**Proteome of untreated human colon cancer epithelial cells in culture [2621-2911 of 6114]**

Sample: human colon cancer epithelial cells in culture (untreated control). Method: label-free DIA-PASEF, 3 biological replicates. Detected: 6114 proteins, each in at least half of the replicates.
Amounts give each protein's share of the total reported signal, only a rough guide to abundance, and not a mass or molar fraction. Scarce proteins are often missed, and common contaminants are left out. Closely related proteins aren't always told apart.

ARMC1 (Armadillo repeat-containing protein 1): 57 ppm; LEMD3 (Inner nuclear membrane protein Man1): 57 ppm; PPWD1 (Peptidylprolyl isomerase domain and WD repeat-containing protein 1): 57 ppm; CNOT7 (CCR4-NOT transcription complex subunit 7): 57 ppm; HIKESHI (Protein Hikeshi): 57 ppm; RTF1 (RNA polymerase-associated protein RTF1 homolog): 57 ppm; ASAP1 (Arf-GAP with SH3 domain, ANK repeat and PH domain-containing protein 1): 57 ppm; BAG4 (BAG family molecular chaperone regulator 4): 57 ppm; XPNPEP3 (Xaa-Pro aminopeptidase 3): 57 ppm; PON2 (Serum paraoxonase/arylesterase 2): 57 ppm; TMX1 (Thioredoxin-related transmembrane protein 1): 57 ppm; CSTF3 (Cleavage stimulation factor subunit 3): 57 ppm; NDUFB4 (NADH dehydrogenase [ubiquinone] 1 beta subcomplex subunit 4): 57 ppm; MRPS25 (Small ribosomal subunit protein mS25): 57 ppm; MIER1 (Mesoderm induction early response protein 1): 57 ppm; BCL2L1 (Bcl-2-like protein 1): 57 ppm; REXO2 (Oligoribonuclease, mitochondrial): 57 ppm; CUSTOS (Protein CUSTOS): 57 ppm; RRP36 (Ribosomal RNA processing protein 36 homolog): 57 ppm; CDH3 (Cadherin-3): 57 ppm; DHX38 (Pre-mRNA-splicing factor ATP-dependent RNA helicase PRP16): 57 ppm; C11orf68 (UPF0696 protein C11orf68): 57 ppm; PDHX (Pyruvate dehydrogenase protein X component, mitochondrial): 57 ppm; KLC3 (Kinesin light chain 3): 57 ppm; MAP7 (Ensconsin): 57 ppm; SNX12 (Sorting nexin-12): 57 ppm.
BCL2L13 (Bcl-2-like protein 13): 56 ppm; KLHDC4 (Kelch domain-containing protein 4): 56 ppm; LGMN (Legumain): 56 ppm; CCDC137 (Coiled-coil domain-containing protein 137): 56 ppm; FERMT1 (Fermitin family homolog 1): 56 ppm; SIN3A (Paired amphipathic helix protein Sin3a): 56 ppm; DHPS (Deoxyhypusine synthase): 56 ppm; ITGB5 (Integrin beta-5): 56 ppm; RAP2B (Ras-related protein Rap-2b): 56 ppm; RBM22 (Pre-mRNA-splicing factor RBM22): 56 ppm; EHD2 (EH domain-containing protein 2): 56 ppm; PTK7 (Inactive tyrosine-protein kinase 7): 56 ppm; VPS35L (VPS35 endosomal protein-sorting factor-like): 56 ppm; AP1S1 (AP-1 complex subunit sigma-1A): 56 ppm; FKBP15 (FK506-binding protein 15): 56 ppm; SNF8 (Vacuolar-sorting protein SNF8): 56 ppm; PKN2 (Serine/threonine-protein kinase N2): 56 ppm; CFL2 (Cofilin-2): 56 ppm; NUP160 (Nuclear pore complex protein Nup160): 56 ppm; IGF2R (Cation-independent mannose-6-phosphate receptor): 56 ppm; HMCES (Abasic site processing protein HMCES): 56 ppm; DDX41 (Probable ATP-dependent RNA helicase DDX41): 56 ppm; UBE3A (Ubiquitin-protein ligase E3A): 56 ppm; AMPD2 (AMP deaminase 2): 56 ppm; STK3 (Serine/threonine-protein kinase 3): 56 ppm; ATP6V0D1 (V-type proton ATPase subunit d 1): 56 ppm.
WDR33 (pre-mRNA 3' end processing protein WDR33): 56 ppm; RPP40 (Ribonuclease P protein subunit p40): 55 ppm; COPS7B (COP9 signalosome complex subunit 7b): 55 ppm; CTR9 (RNA polymerase-associated protein CTR9 homolog): 55 ppm; SBF1 (Myotubularin-related protein 5): 55 ppm; HAGH (Hydroxyacylglutathione hydrolase, mitochondrial): 55 ppm; WDR46 (WD repeat-containing protein 46): 55 ppm; SCFD1 (Sec1 family domain-containing protein 1): 55 ppm; MED18 (Mediator of RNA polymerase II transcription subunit 18): 55 ppm; ACOT13 (Acyl-coenzyme A thioesterase 13): 55 ppm; DCPS (m7GpppX diphosphatase): 55 ppm; RPP38 (Ribonuclease P protein subunit p38): 55 ppm; UPF3B (Regulator of nonsense transcripts 3B): 55 ppm; PTGR1 (Prostaglandin reductase 1): 55 ppm; ZNF385B (Zinc finger protein 385B): 55 ppm; NCBP2 (Nuclear cap-binding protein subunit 2): 55 ppm; SDHC (Succinate dehydrogenase cytochrome b560 subunit, mitochondrial): 55 ppm; NTPCR (Cancer-related nucleoside-triphosphatase): 55 ppm; OSBPL11 (Oxysterol-binding protein-related protein 11): 55 ppm; ERAL1 (GTPase Era, mitochondrial): 55 ppm; USP19 (Ubiquitin carboxyl-terminal hydrolase 19): 55 ppm; BCAP31 (B-cell receptor-associated protein 31): 55 ppm; NT5C (5'(3')-deoxyribonucleotidase, cytosolic type): 55 ppm; SH2D4A (SH2 domain-containing protein 4A): 55 ppm; SLC4A1AP (Kanadaptin): 55 ppm; PRIM1 (DNA primase small subunit): 55 ppm.
DUSP12 (Dual specificity protein phosphatase 12): 55 ppm; PKP3 (Plakophilin-3): 55 ppm; SZRD1 (SUZ RNA-binding domain-containing): 55 ppm; NOP9 (Nucleolar protein 9): 55 ppm; NDUFB8 (NADH dehydrogenase [ubiquinone] 1 beta subcomplex subunit 8, mitochondrial): 55 ppm; AFG2A (ATPase family gene 2 protein homolog A): 55 ppm; ARMC6 (Armadillo repeat-containing protein 6): 55 ppm; RPE (Ribulose-phosphate 3-epimerase): 55 ppm; XRCC1 (DNA repair protein XRCC1): 55 ppm; AK6 (Adenylate kinase isoenzyme 6): 55 ppm; VPS25 (Vacuolar protein-sorting-associated protein 25): 55 ppm; IRF2BPL (Probable E3 ubiquitin-protein ligase IRF2BPL): 55 ppm; IMP4 (U3 small nucleolar ribonucleoprotein protein IMP4): 55 ppm; SLC25A22 (Mitochondrial glutamate carrier 1): 55 ppm; TRMT2A (tRNA (uracil-5-)-methyltransferase homolog A): 54 ppm; PHF2 (Lysine-specific demethylase PHF2): 54 ppm; KATNB1 (Katanin p80 WD40 repeat-containing subunit B1): 54 ppm; PITPNA (Phosphatidylinositol transfer protein alpha isoform): 54 ppm; ASCC3 (Activating signal cointegrator 1 complex subunit 3): 54 ppm; MBD3 (Methyl-CpG-binding domain protein 3): 54 ppm; UBE2G2 (Ubiquitin-conjugating enzyme E2 G2): 54 ppm; CLN5 (Bis(monoacylglycero)phosphate synthase CLN5): 54 ppm; MSTO1 (Protein misato homolog 1): 54 ppm; TFIP11 (Tuftelin-interacting protein 11): 54 ppm; POLR1A (DNA-directed RNA polymerase I subunit RPA1): 54 ppm; RABIF (Guanine nucleotide exchange factor MSS4): 54 ppm.
ZMYM1 (Zinc finger MYM-type protein 1): 54 ppm; LRCH1 (Leucine-rich repeat and calponin homology domain-containing protein 1): 54 ppm; AMBRA1 (Activating molecule in BECN1-regulated autophagy protein 1): 54 ppm; TRAPPC2L (Trafficking protein particle complex subunit 2-like protein): 54 ppm; CCDC59 (Thyroid transcription factor 1-associated protein 26): 54 ppm; RANBP9 (Ran-binding protein 9): 54 ppm; HCCS (Holocytochrome c-type synthase): 54 ppm; KDM2A (Lysine-specific demethylase 2A): 54 ppm; PM20D2 (Xaa-Arg dipeptidase): 54 ppm; GOLGA2 (Golgin subfamily A member 2): 54 ppm; COASY (Bifunctional coenzyme A synthase): 54 ppm; STAMBP (STAM-binding protein): 54 ppm; NFS1 (Cysteine desulfurase): 54 ppm; POR (NADPH--cytochrome P450 reductase): 54 ppm; PELP1 (Proline-, glutamic acid- and leucine-rich protein 1): 54 ppm; APOO (MICOS complex subunit MIC26): 54 ppm; LAMTOR2 (Ragulator complex protein LAMTOR2): 54 ppm; HIP1R (Huntingtin-interacting protein 1-related protein): 54 ppm; SCYL2 (SCY1-like protein 2): 54 ppm; NOM1 (Nucleolar MIF4G domain-containing protein 1): 54 ppm; VAV2 (Guanine nucleotide exchange factor VAV2): 54 ppm; PEX19 (Peroxisomal biogenesis factor 19): 54 ppm; SCML2 (Sex comb on midleg-like protein 2): 54 ppm; COA6 (Cytochrome c oxidase assembly factor 6 homolog): 54 ppm; CBX8 (Chromobox protein homolog 8): 54 ppm; EIF4EBP1 (Eukaryotic translation initiation factor 4E-binding protein 1): 54 ppm.
CTCF (Transcriptional repressor CTCF): 53 ppm; HIRIP3 (HIRA-interacting protein 3): 53 ppm; RIPK1 (Receptor-interacting serine/threonine-protein kinase 1): 53 ppm; BTRC (F-box/WD repeat-containing protein 1A): 53 ppm; MTMR3 (Phosphatidylinositol-3,5-bisphosphate 3-phosphatase MTMR3): 53 ppm; CHMP4A (Charged multivesicular body protein 4a): 53 ppm; NDRG3 (Protein NDRG3): 53 ppm; VPS28 (Vacuolar protein sorting-associated protein 28 homolog): 53 ppm; PRKAR2A (cAMP-dependent protein kinase type II-alpha regulatory subunit): 53 ppm; FAM136A (Protein FAM136A): 53 ppm; PRPF3 (U4/U6 small nuclear ribonucleoprotein Prp3): 53 ppm; GNL2 (Nucleolar GTP-binding protein 2): 53 ppm; WDR55 (WD repeat-containing protein 55): 53 ppm; MRPS21 (Small ribosomal subunit protein bS21m): 53 ppm; SMPDL3B (Acid sphingomyelinase-like phosphodiesterase 3b): 53 ppm; MYH10 (Myosin-10): 53 ppm; NOP53 (Ribosome biogenesis protein NOP53): 53 ppm; TMSB15A (Thymosin beta-15A): 53 ppm; CXorf38 (Uncharacterized protein CXorf38): 53 ppm; CCDC50 (Coiled-coil domain-containing protein 50): 53 ppm; PWP1 (Periodic tryptophan protein 1 homolog): 53 ppm; PPP6R1 (Serine/threonine-protein phosphatase 6 regulatory subunit 1): 53 ppm; SAMHD1 (Deoxynucleoside triphosphate triphosphohydrolase SAMHD1): 53 ppm; CDC34 (Ubiquitin-conjugating enzyme E2 R1): 53 ppm; LEMD2 (LEM domain-containing protein 2): 53 ppm; DDA1 (DET1- and DDB1-associated protein 1): 53 ppm.
SLC25A24 (Mitochondrial adenyl nucleotide antiporter SLC25A24): 53 ppm; ARMC10 (Armadillo repeat-containing protein 10): 53 ppm; ZW10 (Centromere/kinetochore protein zw10 homolog): 53 ppm; MIA2 (Melanoma inhibitory activity protein 2): 53 ppm; TBP (TATA-box-binding protein): 53 ppm; ORC2 (Origin recognition complex subunit 2): 53 ppm; MRPS5 (Small ribosomal subunit protein uS5m): 53 ppm; BRD2 (Bromodomain-containing protein 2): 53 ppm; MCRIP1 (Mapk-regulated corepressor-interacting protein 1): 53 ppm; PCBD2 (Pterin-4-alpha-carbinolamine dehydratase 2): 53 ppm; DICER1 (Endoribonuclease Dicer): 53 ppm; SNCG (Gamma-synuclein): 53 ppm; PLXNB2 (Plexin-B2): 53 ppm; SEC62 (Translocation protein SEC62): 53 ppm; GNA11 (Guanine nucleotide-binding protein subunit alpha-11): 52 ppm; EIF2D (Eukaryotic translation initiation factor 2D): 52 ppm; SETD3 (Actin-histidine N-methyltransferase): 52 ppm; NOL11 (Nucleolar protein 11): 52 ppm; CASK (Peripheral plasma membrane protein CASK): 52 ppm; BIN3 (Bridging integrator 3): 52 ppm; FAHD2A (Oxaloacetate tautomerase FAHD2A, mitochondrial): 52 ppm; SPAG9 (C-Jun-amino-terminal kinase-interacting protein 4): 52 ppm; CD58 (Lymphocyte function-associated antigen 3): 52 ppm; SFXN4 (Sideroflexin-4): 52 ppm; UQCC2 (Ubiquinol-cytochrome c reductase complex assembly factor 2): 52 ppm; CEBPZ (CCAAT/enhancer-binding protein zeta): 52 ppm.
NELFCD (Negative elongation factor C/D): 52 ppm; PSMD10 (26S proteasome non-ATPase regulatory subunit 10): 52 ppm; HOOK1 (Protein Hook homolog 1): 52 ppm; ARL6IP5 (PRA1 family protein 3): 52 ppm; ENSA (Alpha-endosulfine): 52 ppm; NUDT15 (Nucleotide triphosphate diphosphatase NUDT15): 52 ppm; WBP11 (WW domain-binding protein 11): 52 ppm; SLBP (Histone RNA hairpin-binding protein): 52 ppm; COPS7A (COP9 signalosome complex subunit 7a): 52 ppm; NT5DC2 (5'-nucleotidase domain-containing protein 2): 52 ppm; HUWE1 (E3 ubiquitin-protein ligase HUWE1): 52 ppm; GBA1 (Lysosomal acid glucosylceramidase): 52 ppm; ARMT1 (Damage-control phosphatase ARMT1): 52 ppm; PPP2R1B (Serine/threonine-protein phosphatase 2A 65 kDa regulatory subunit A beta isoform): 52 ppm; NUDT4B (Diphosphoinositol polyphosphate phosphohydrolase NUDT4B): 52 ppm; EPHX1 (Epoxide hydrolase 1): 52 ppm; RBM5 (RNA-binding protein 5): 52 ppm; RSL24D1 (Probable ribosome biogenesis protein RLP24): 52 ppm; TECR (Very-long-chain enoyl-CoA reductase): 52 ppm; GOLPH3 (Golgi phosphoprotein 3): 52 ppm; NR2C2AP (Nuclear receptor 2C2-associated protein): 52 ppm; PRCP (Lysosomal Pro-X carboxypeptidase): 52 ppm; C17orf75 (Protein Njmu-R1): 51 ppm; ADD3 (Gamma-adducin): 51 ppm; ATG9A (Autophagy-related protein 9A): 51 ppm; RNF2 (E3 ubiquitin-protein ligase RING2): 51 ppm.
ZFAND5 (AN1-type zinc finger protein 5): 51 ppm; ATAD2 (ATPase family AAA domain-containing protein 2): 51 ppm; SLC12A2 (Solute carrier family 12 member 2): 51 ppm; MED4 (Mediator of RNA polymerase II transcription subunit 4): 51 ppm; TLN2 (Talin-2): 51 ppm; PRKCD (Protein kinase C delta type): 51 ppm; TYMP (Thymidine phosphorylase): 51 ppm; RDH11 (Retinol dehydrogenase 11): 51 ppm; WDR18 (WD repeat-containing protein 18): 51 ppm; CPS1 (Carbamoyl-phosphate synthase [ammonia], mitochondrial): 51 ppm; BRAT1 (Integrator complex assembly factor BRAT1): 51 ppm; INTS11 (Integrator complex subunit 11): 51 ppm; SPECC1L (Cytospin-A): 51 ppm; CDC26 (Anaphase-promoting complex subunit CDC26): 51 ppm; WDHD1 (WD repeat and HMG-box DNA-binding protein 1): 51 ppm; NDUFA7 (NADH dehydrogenase [ubiquinone] 1 alpha subcomplex subunit 7): 51 ppm; NRAS (GTPase NRas): 51 ppm; EIF2B4 (Translation initiation factor eIF2B subunit delta): 51 ppm; EIF2AK4 (eIF-2-alpha kinase GCN2): 51 ppm; HAUS6 (HAUS augmin-like complex subunit 6): 51 ppm; PPL (Periplakin): 51 ppm; ZNF428 (Zinc finger protein 428): 51 ppm; SUN1 (SUN domain-containing protein 1): 51 ppm; MSMO1 (Methylsterol monooxygenase 1): 51 ppm; MCAT (Malonyl-CoA-acyl carrier protein transacylase, mitochondrial): 51 ppm; LLGL2 (LLGL scribble cell polarity complex component 2): 51 ppm.
BPTF (Nucleosome-remodeling factor subunit BPTF): 51 ppm; CRNKL1 (Crooked neck-like protein 1): 50 ppm; POLR2G (DNA-directed RNA polymerase II subunit RPB7): 50 ppm; GINS2 (DNA replication complex GINS protein PSF2): 50 ppm; ZFAND6 (AN1-type zinc finger protein 6): 50 ppm; ZNF830 (Zinc finger protein 830): 50 ppm; MKRN2 (E3 ubiquitin-protein ligase makorin-2): 50 ppm; PDCD2 (Programmed cell death protein 2): 50 ppm; DOHH (Deoxyhypusine hydroxylase): 50 ppm; WDR70 (WD repeat-containing protein 70): 50 ppm; EED (Polycomb protein EED): 50 ppm; PDCD2L (Programmed cell death protein 2-like): 50 ppm; SGTB (Small glutamine-rich tetratricopeptide repeat-containing protein beta): 50 ppm; GPATCH4 (G patch domain-containing protein 4): 50 ppm; MRPL23 (Large ribosomal subunit protein uL23m): 50 ppm; SEC24D (Protein transport protein Sec24D): 50 ppm; CHAMP1 (Chromosome alignment-maintaining phosphoprotein 1): 50 ppm; PPM1B (Protein phosphatase 1B): 50 ppm; CSTF1 (Cleavage stimulation factor subunit 1): 50 ppm; M6PR (Cation-dependent mannose-6-phosphate receptor): 50 ppm; PCID2 (PCI domain-containing protein 2): 50 ppm; CPNE7 (Copine-7): 50 ppm; MRFAP1 (MORF4 family-associated protein 1): 50 ppm; STRN4 (Striatin-4): 50 ppm; WRAP53 (Telomerase Cajal body protein 1): 50 ppm; CYB5A (Cytochrome b5): 50 ppm.
XPOT (Exportin-T): 50 ppm; RAD21 (Double-strand-break repair protein rad21 homolog): 50 ppm; MED30 (Mediator of RNA polymerase II transcription subunit 30): 50 ppm; STK26 (Serine/threonine-protein kinase 26): 50 ppm; SLX9 (Ribosome biogenesis protein SLX9 homolog): 50 ppm; TRIM33 (E3 ubiquitin-protein ligase TRIM33): 50 ppm; CHMP7 (Charged multivesicular body protein 7): 50 ppm; AAR2 (Protein AAR2 homolog): 50 ppm; SMC2 (Structural maintenance of chromosomes protein 2): 49 ppm; CDK5 (Cyclin-dependent kinase 5): 49 ppm; ARL2BP (ADP-ribosylation factor-like protein 2-binding protein): 49 ppm; GSDMD (Gasdermin-D): 49 ppm; HARS2 (Histidine--tRNA ligase, mitochondrial): 49 ppm; ORC4 (Origin recognition complex subunit 4): 49 ppm; ARHGEF16 (Rho guanine nucleotide exchange factor 16): 49 ppm; SNAPIN (SNARE-associated protein Snapin): 49 ppm; LHPP (Phospholysine phosphohistidine inorganic pyrophosphate phosphatase): 49 ppm; RRAS (Ras-related protein R-Ras): 49 ppm; LANCL2 (LanC-like protein 2): 49 ppm; CWF19L1 (CWF19-like protein 1): 49 ppm; MRPS6 (Small ribosomal subunit protein bS6m): 49 ppm; FASTKD2 (FAST kinase domain-containing protein 2, mitochondrial): 49 ppm; SWAP70 (Switch-associated protein 70): 49 ppm; NCK1 (SH2/SH3 adapter protein NCK1): 49 ppm; CACTIN (Splicing factor Cactin): 49 ppm; DERA (Deoxyribose-phosphate aldolase): 49 ppm.
TRUB1 (Pseudouridylate synthase TRUB1): 49 ppm; GINS3 (DNA replication complex GINS protein PSF3): 49 ppm; DDRGK1 (DDRGK domain-containing protein 1): 49 ppm; SRC (Proto-oncogene tyrosine-protein kinase Src): 49 ppm; NDUFS6 (NADH dehydrogenase [ubiquinone] iron-sulfur protein 6, mitochondrial): 49 ppm.